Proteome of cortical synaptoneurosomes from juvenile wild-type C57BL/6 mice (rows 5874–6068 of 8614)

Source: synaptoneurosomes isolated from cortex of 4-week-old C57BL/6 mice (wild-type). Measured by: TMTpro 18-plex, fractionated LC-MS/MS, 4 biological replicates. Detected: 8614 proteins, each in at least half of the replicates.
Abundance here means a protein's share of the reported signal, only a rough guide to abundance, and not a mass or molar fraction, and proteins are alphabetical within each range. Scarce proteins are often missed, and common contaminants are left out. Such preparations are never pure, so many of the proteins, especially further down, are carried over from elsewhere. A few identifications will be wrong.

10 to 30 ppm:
  Aladin (Aaas) [P58742]	usual location: nucleus and nuclear pore complex
  A kinase anchor protein 11 (Akap11) [E9Q777]
  Archaemetzincin-2 (Amz2) [Q400C8]
  Mineralization regulator ANKH (Ankh) [Q9JHZ2]	usual location: cell membrane
  Ankyrin repeat domain-containing protein 46 (Ankrd46) [Q8BTZ5]	usual location: membrane
  Rho guanine nucleotide exchange factor 25 (Arhgef25) [Q9CWR0]	usual location: cytoplasm and myofibril
  Protein ARK2N (Ark2n) [Q8BH50]	usual location: nucleus
  Ankyrin repeat and SOCS box protein 13 (Asb13) [Q8VBX0]
  Mitochondrial inner membrane protease ATP23 homolog (Atp23) [Q9CWQ3]
  ATP synthase F(0) complex subunit C1, mitochondrial (Atp5mc1/Atp5mc3/Atp5mc2) [Q9CR84]	usual location: mitochondrion
  BCL11 transcription factor A (Bcl11a) [Q9QYE3]	usual location: cytoplasm and nucleus
  B-cell CLL/lymphoma 7 protein family member A (Bcl7a) [Q9CXE2]
  BMP-2-inducible protein kinase (Bmp2k) [Q91Z96]	usual location: nucleus
  Bone morphogenetic protein receptor type-1A (Bmpr1a) [P36895]	usual location: cell membrane and cell surface
  Vesicle transport protein SEC20 (Bnip1) [Q6QD59]	usual location: endoplasmic reticulum and mitochondrion
  Bcl-2-related ovarian killer protein (Bok) [O35425]	usual location: mitochondrion and endoplasmic reticulum
  Ribosome biogenesis protein BOP1 (Bop1) [P97452]	usual location: nucleus and nucleolus
  Bromodomain-containing protein 1 (Brd1) [G5E8P1]	usual location: nucleus and chromosome
  Bromodomain-containing protein 2 (Brd2) [Q7JJ13]	usual location: nucleus and chromosome
  BTB/POZ domain-containing protein 9 (Btbd9) [Q8C726]
  Complement C1q subcomponent subunit C (C1qc) [Q02105]	usual location: secreted and cell surface
  Carbonic anhydrase 5B, mitochondrial (Ca5b) [Q9QZA0]	usual location: mitochondrion
  Calmodulin-binding transcription activator 2 (Camta2) [Q80Y50]	usual location: nucleus
  Cerebellin-1 (Cbln1) [Q9R171]	usual location: secreted and postsynaptic cell membrane
  Coiled-coil domain-containing protein 134 (Ccdc134) [Q8C7V8]	usual location: endoplasmic reticulum and secreted
  Protein Daple (Ccdc88c) [Q6VGS5]	usual location: cytoplasm and cell junction
  CCN family member 2 (Ccn2) [P29268]	usual location: secreted and extracellular space
  CD109 antigen (Cd109) [Q8R422]	usual location: cell membrane
  Complement component C1q receptor (Cd93) [O89103]	usual location: cell membrane
  Ubiquitin-conjugating enzyme E2 R1 (Cdc34) [Q8CFI2]	usual location: cytoplasm and nucleus
  Cadherin-5 (Cdh5) [P55284]	usual location: cell junction and adherens junction
  Cyclin-dependent kinase 13 (Cdk13) [Q69ZA1]	usual location: nucleus
  Cyclin-dependent kinase 5 activator 1 (Cdk5r1) [P61809]	usual location: cell membrane and cell projection
  Choline/ethanolaminephosphotransferase 1 (Cept1) [Q8BGS7]	usual location: endoplasmic reticulum and nucleus
  Probable cytosolic iron-sulfur protein assembly protein CIAO1 (Ciao1) [Q99KN2]	usual location: cytoplasm
  Claudin-5 (Cldn5) [O54942]	usual location: cell junction and tight junction
  CAP-Gly domain-containing linker protein 4 (Clip4) [Q8CI96]
  Contactin-associated protein like 5-2 (Cntnap5b) [Q0V8T8]	usual location: membrane
  Cleavage and polyadenylation specificity factor subunit 4 (Cpsf4) [Q8BQZ5]	usual location: nucleus
  Beta-catenin-interacting protein 1 (Ctnnbip1) [Q9JJN6]	usual location: cytoplasm and nucleus
  Disabled homolog 1 (Dab1) [P97318]	usual location: cytoplasm
  Death-associated protein kinase 3 (Dapk3) [O54784]	usual location: nucleus and pml body
  Probable ATP-dependent RNA helicase DDX27 (Ddx27) [Q921N6]	usual location: nucleus and nucleolus
  DEP domain-containing mTOR-interacting protein (Deptor) [Q570Y9]	usual location: lysosome
  Putative pre-mRNA-splicing factor ATP-dependent RNA helicase DHX32 (Dhx32) [Q8BZS9]	usual location: nucleus and mitochondrion
  Endoribonuclease Dicer (Dicer1) [Q8R418]	usual location: cytoplasm
  Exosome complex exonuclease RRP44 (Dis3) [Q9CSH3]	usual location: cytoplasm and nucleus
  Rho GTPase-activating protein 7 (Dlc1) [Q9R0Z9]	usual location: cytoplasm and cell junction
  DnaJ homolog subfamily C member 9 (Dnajc9) [Q91WN1]	usual location: nucleus and cytoplasm
  Dynamin-binding protein (Dnmbp) [Q6TXD4]	usual location: cytoplasm and Golgi
  Double C2-like domain-containing protein beta (Doc2b) [P70169]	usual location: cytoplasm and cytoplasmic granule
  Dual serine/threonine and tyrosine protein kinase (Dstyk) [Q6XUX1]	usual location: cytoplasm and cell membrane
  EF-hand domain-containing protein D1 (Efhd1) [Q9D4J1]	usual location: mitochondrion
  Eukaryotic translation initiation factor 4E transporter (Eif4enif1) [Q9EST3]	usual location: cytoplasm and nucleus
  Ephrin type-A receptor 10 (Epha10) [Q8BYG9]	usual location: cell membrane
  Protein FAM135B (Fam135b) [Q9DAI6]
  Protocadherin Fat 4 (Fat4) [Q2PZL6]	usual location: membrane
  F-box/LRR-repeat protein 4 (Fbxl4) [Q8BH70]	usual location: cytoplasm and nucleus
  F-box only protein 10 (Fbxo10) [Q7TQF2]	usual location: cytoplasm
  F-box only protein 31 (Fbxo31) [Q3TQF0]	usual location: cytoplasm and cytoskeleton
  Squalene synthase (Fdft1) [P53798]	usual location: endoplasmic reticulum
  Adrenodoxin, mitochondrial (Fdx1) [P46656]	usual location: mitochondrion
  Protein fem-1 homolog A-A (Fem1aa/Fem1al) [Q9Z2G1]	usual location: mitochondrion and cytoplasm
  Fibroblast growth factor 13 (Fgf13) [P70377]	usual location: cell projection and filopodium
  FHF complex subunit HOOK-interacting protein 2B (Fhip2b) [Q80YR2]
  Flavin-containing monooxygenase 5 (Fmo5) [P97872]	usual location: microsome membrane and endoplasmic reticulum
  Forkhead box protein K1 (Foxk1) [P42128]	usual location: nucleus and cytoplasm
  FERM domain-containing protein 5 (Frmd5) [Q6P5H6]	usual location: cell junction and adherens junction
  Alpha-(1,6)-fucosyltransferase (Fut8) [Q9WTS2]	usual location: Golgi
  Frataxin, mitochondrial (Fxn) [O35943]	usual location: mitochondrion and cytoplasm
  Glycerate kinase (Glyctk) [Q8QZY2]	usual location: cytoplasm
  Glycerol-3-phosphate acyltransferase 1, mitochondrial (Gpam) [Q61586]	usual location: mitochondrion
  Transcription initiation factor IIB (Gtf2b) [P62915]	usual location: nucleus and chromosome
  Histone H2A.V (H2az2/H2az1) [Q3THW5]	usual location: nucleus and chromosome
  Protein HEXIM1 (Hexim1) [Q8R409]	usual location: nucleus and cytoplasm
  Protein-cysteine N-palmitoyltransferase HHAT-like protein (Hhatl) [Q9D1G3]	usual location: endoplasmic reticulum
  Histone H2A type 1-P (Hist1h2ap/Hist1h2ao/Hist1h2an/…) [C0HKE9]	usual location: nucleus and chromosome
  3-hydroxy-3-methylglutaryl-coenzyme A reductase (Hmgcr) [Q01237]	usual location: endoplasmic reticulum and peroxisome
  Histamine H1 receptor (Hrh1) [P70174]	usual location: cell membrane
  Integrator complex subunit 5 (Ints5) [Q8CHT3]	usual location: nucleus and cytoplasm
  Integrator complex subunit 7 (Ints7) [Q7TQK1]	usual location: nucleus and chromosome
  Integrator complex subunit 9 (Ints9) [Q8K114]	usual location: nucleus and cytoplasm
  Importin-13 (Ipo13) [Q8K0C1]	usual location: cytoplasm and nucleus
  Integrin beta-3 (Itgb3) [O54890]	usual location: cell membrane and cell projection
  Integral membrane protein 2A (Itm2a) [Q61500]	usual location: membrane
  Protein jagunal homolog 1 (Jagn1) [Q5XKN4]	usual location: endoplasmic reticulum
  E3 ubiquitin-protein ligase KCMF1 (Kcmf1) [Q80UY2]	usual location: cytoplasm and late endosome
  Potassium voltage-gated channel subfamily A member 3 (Kcna3) [P16390]	usual location: cell membrane
  A-type voltage-gated potassium channel KCND1 (Kcnd1) [Q03719]	usual location: cell membrane
  Voltage-gated inwardly rectifying potassium channel KCNH3 (Kcnh3) [Q9WVJ0]	usual location: cell membrane
  KICSTOR complex protein kaptin (Kptn) [Q8VCX6]	usual location: lysosome and cell projection
  Trans-L-3-hydroxyproline dehydratase (L3hypdh) [Q9CXA2]
  Protein LBH (Lbh) [Q9CX60]	usual location: nucleus and cytoplasm
  Galectin-8 (Lgals8) [Q9JL15]	usual location: cytoplasmic vesicle and cytoplasm
  Galectin-9 (Lgals9) [O08573]	usual location: cytoplasm and nucleus
  LYR motif-containing protein 9 (Lyrm9) [Q3UN90]
  Protein MAL2 (Mal2) [Q8BI08]	usual location: cell membrane and apical cell membrane
  Calcium uniporter regulatory subunit MCUb, mitochondrial (Mcub) [Q810S1]	usual location: mitochondrion
  Male-enhanced antigen 1 (Mea1) [Q64327]
  ER membrane protein complex subunit 5 (Mmgt1) [Q8K273]	usual location: endoplasmic reticulum and Golgi
  Large ribosomal subunit protein mL63 (Mrpl57) [Q9CQF8]	usual location: mitochondrion
  Small ribosomal subunit protein mS33 (Mrps33) [Q9D2R8]	usual location: mitochondrion
  N-acetylaspartate synthetase (Nat8l) [Q3UGX3]	usual location: cytoplasm and microsome membrane
  Nuclear factor NF-kappa-B p105 subunit (Nfkb1) [P25799]	usual location: cytoplasm and nucleus
  ORM1-like protein 2 (Ormdl2) [Q9CQZ0]	usual location: endoplasmic reticulum
  Peroxisome assembly protein 26 (Pex26) [Q8BGI5]	usual location: peroxisome
  Phosphatase and actin regulator 4 (Phactr4) [Q501J7]	usual location: cytoplasm and cell projection
  PHD finger protein 6 (Phf6) [Q9D4J7]	usual location: nucleus and nucleolus
  PIH1 domain-containing protein 1 (Pih1d1) [Q9CQJ2]	usual location: nucleus
  Type 1 phosphatidylinositol 4,5-bisphosphate 4-phosphatase (Pip4p1) [Q3TWL2]	usual location: late endosome membrane and lysosome
  Pleckstrin homology domain-containing family F member 2 (Plekhf2) [Q91WB4]	usual location: early endosome membrane and endoplasmic reticulum
  Phospholipid scramblase 3 (Plscr3) [Q9JIZ9]	usual location: mitochondrion and nucleus
  Probable thioesterase PNKD (Pnkd) [Q69ZP3]	usual location: cell membrane and mitochondrion
  Paraneoplastic antigen-like protein 8A (Pnma8a) [Q80VM8]
  RNA-binding protein PNO1 (Pno1) [Q9CPS7]	usual location: nucleus and nucleolus
  Prolyl-tRNA synthetase associated domain-containing protein 1 (Prorsd1) [Q9D820]
  Proteasome subunit beta type-10 (Psmb10) [O35955]	usual location: cytoplasm and nucleus
  Tyrosine-protein phosphatase non-receptor type 6 (Ptpn6) [P29351]	usual location: cytoplasm and nucleus
  Poliovirus receptor (Pvr) [Q8K094]
  Periodic tryptophan protein 1 homolog (Pwp1) [Q99LL5]	usual location: nucleus and nucleolus
  Partner of Y14 and mago (Pym1) [Q8CHP5]	usual location: cytoplasm and nucleus
  Ras-related protein Rab-2B (Rab2b) [P59279]	usual location: cell membrane and endoplasmic reticulum
  small monomeric GTPase (Rab37) [Q8BQX0]
  E3 ubiquitin-protein ligase RBX1 (Rbx1) [P62878]	usual location: cytoplasm and nucleus
  Reticulophagy regulator 3 (Retreg3) [Q9CQV4]	usual location: endoplasmic reticulum
  Rhophilin-2 (Rhpn2) [Q8BWR8]	usual location: cytoplasm and perinuclear region
  Protein RIC-3 (Ric3) [Q8BPM6]	usual location: endoplasmic reticulum
  RING finger and transmembrane domain-containing protein 2 (Rnft2) [Q3UF64]	usual location: membrane
  Ribulose-phosphate 3-epimerase (Rpe) [Q8VEE0]
  Short coiled-coil protein (Scoc) [Q78YZ6]	usual location: Golgi and cytoplasm
  Syndecan-2 (Sdc2) [P43407]	usual location: membrane
  Stromal cell-derived factor 2-like protein 1 (Sdf2l1) [Q9ESP1]	usual location: endoplasmic reticulum
  Semaphorin-6A (Sema6a) [O35464]	usual location: cell membrane
  Selenide, water dikinase 1 (Sephs1) [Q8BH69]	usual location: cell membrane and nucleus
  Splicing factor 3B subunit 4 (Sf3b4) [Q8QZY9]	usual location: nucleus
  Sedoheptulokinase (Shpk) [Q9D5J6]	usual location: cytoplasm
  Sigma non-opioid intracellular receptor 1 (Sigmar1) [O55242]	usual location: nucleus and cytoplasmic vesicle
  Monocarboxylate transporter 4 (Slc16a3) [P57787]	usual location: cell membrane and basolateral cell membrane
  Solute carrier family 25, member 53 (Slc25a53) [E9PZF7]
  Solute carrier family 26 member 6 (Slc26a6) [Q8CIW6]	usual location: cell membrane and apical cell membrane
  Equilibrative nucleoside transporter 1 (Slc29a1) [Q9JIM1]	usual location: basolateral cell membrane and apical cell membrane
  Zinc transporter SLC39A7 (Slc39a7) [Q31125]	usual location: endoplasmic reticulum and Golgi
  High affinity cationic amino acid transporter 1 (Slc7a1) [Q09143]	usual location: cell membrane
  Synaptosomal-associated protein 23 (Snap23) [O09044]	usual location: cell membrane and synapse
  Snurportin-1 (Snupn) [Q80W37]	usual location: nucleus and cytoplasm
  Sperm-associated antigen 1 (Spag1) [Q80ZX8]	usual location: cytoplasm and dynein axonemal particle
  Signal peptide peptidase-like 2B (Sppl2b) [Q3TD49]	usual location: cell membrane and Golgi
  Serine and arginine-rich splicing factor 12 (Srsf12) [A3KG57]
  Translocon-associated protein subunit delta (Ssr4) [Q62186]	usual location: endoplasmic reticulum
  Suppressor of tumorigenicity 7 protein (St7) [Q99M96]	usual location: membrane
  Storkhead-box protein 2 (Stox2) [Q499E5]
  Syntaxin-17 (Stx17) [Q9D0I4]	usual location: endoplasmic reticulum and smooth endoplasmic reticulum membrane
  Syntaxin-2 (Stx2) [Q00262]	usual location: membrane
  Extracellular sulfatase Sulf-2 (Sulf2) [Q8CFG0]	usual location: endoplasmic reticulum and Golgi
  Surfeit locus protein 6 (Surf6) [P70279]	usual location: nucleus and nucleoplasm
  Sushi domain containing 5 (Susd5) [G3UW60]
  Synaptotagmin-4 (Syt4) [P40749]	usual location: cytoplasmic vesicle and secretory vesicle
  Chemokine-like protein TAFA-1 (Tafa1) [Q7TPG8]	usual location: secreted
  Transport and Golgi organization protein 6 homolog (Tango6) [Q8C3S2]	usual location: membrane
  TBC1 domain family member 4 (Tbc1d4) [Q8BYJ6]	usual location: cytoplasm
  TRPM8 channel-associated factor 1 (Tcaf1) [Q8BNE1]	usual location: cell membrane
  Thrombospondin-4 (Thbs4) [Q9Z1T2]	usual location: endoplasmic reticulum and sarcoplasmic reticulum
  Probable tRNA(His) guanylyltransferase (Thg1l) [Q9CY52]	usual location: cytoplasm and mitochondrion
  Delta(14)-sterol reductase TM7SF2 (Tm7sf2) [Q71KT5]	usual location: endoplasmic reticulum and microsome membrane
  Transmembrane emp24 domain-containing protein 5 (Tmed5) [Q9CXE7]	usual location: endoplasmic reticulum and Golgi
  Transmembrane protein 135 (Tmem135) [Q9CYV5]	usual location: mitochondrion and peroxisome
  Transmembrane protein 200A (Tmem200a) [Q8C817]	usual location: membrane
  Transmembrane protein 223 (Tmem223) [Q9CQE2]	usual location: mitochondrion
  Transmembrane protein 256 (Tmem256) [Q5F285]	usual location: membrane
  Membralin (Tmem259) [Q8CIV2]	usual location: endoplasmic reticulum
  Transmembrane protein 62 (Tmem62) [Q8BXJ9]	usual location: membrane
  Poly [ADP-ribose] polymerase tankyrase-2 (Tnks2) [Q3UES3]	usual location: cytoplasm and Golgi
  TOX high mobility group box family member 4 (Tox4) [Q8BU11]	usual location: nucleus and chromosome
  Short transient receptor potential channel 6 (Trpc6/Trpc7) [Q61143]	usual location: cell membrane
  Tubby-related protein 3 (Tulp3) [O88413]	usual location: nucleus and cell membrane
  Thioredoxin domain-containing protein 17 (Txndc17) [Q9CQM5]	usual location: cytoplasm
  Ubiquitin-conjugating enzyme E2 J1 (Ube2j1) [Q9JJZ4]	usual location: endoplasmic reticulum
  Ubiquitin-conjugating enzyme E2 R2 (Ube2r2) [Q6ZWZ2]
  Ubiquitin-like protein 5 (Ubl5) [Q9EPV8]	usual location: cytoplasm and nucleus
  Protein unc-119 homolog A (Unc119) [Q9Z2R6]	usual location: cytoplasm and cytoskeleton
  RING finger protein unkempt homolog (Unk) [Q8BL48]	usual location: cytoplasm
  Uracil phosphoribosyltransferase homolog (Uprt) [B1AVZ0]	usual location: cytoplasm and nucleus
  Nucleolar pre-ribosomal-associated protein 1 (Urb1) [Q571H0]	usual location: nucleus and nucleolus
  Vesicle-associated membrane protein 3 (Vamp3) [P63024]	usual location: early endosome membrane and recycling endosome membrane
  WD repeat-containing protein 3 (Wdr3) [Q8BHB4]	usual location: nucleus and nucleolus
  WD repeat domain 36 (Wdr36) [Q3TA68]
  WD repeat-containing protein 5 (Wdr5) [P61965]	usual location: nucleus
  Protein wntless homolog (Wls) [Q6DID7]	usual location: Golgi and cytoplasmic vesicle membrane
  Pre-mRNA-splicing regulator WTAP (Wtap) [Q9ER69]	usual location: nucleus and nucleoplasm
  XK-related protein 7 (Xkr7) [Q5GH64]	usual location: cell membrane
  Carbohydrate deacetylase (Ydjc) [Q14BV6]
  Zinc finger and BTB domain-containing protein 11 (Zbtb11) [G5E8B9]	usual location: nucleus and nucleolus
  BUB3-interacting and GLEBS motif-containing protein ZNF207 (Znf207) [Q9JMD0]	usual location: nucleus and chromosome
  Zinc finger protein 385A (Znf385a) [Q8VD12]	usual location: cytoplasm and nucleus
  E3 ubiquitin-protein ligase ZNRF1 (Znrf1) [Q91V17]	usual location: endosome and lysosome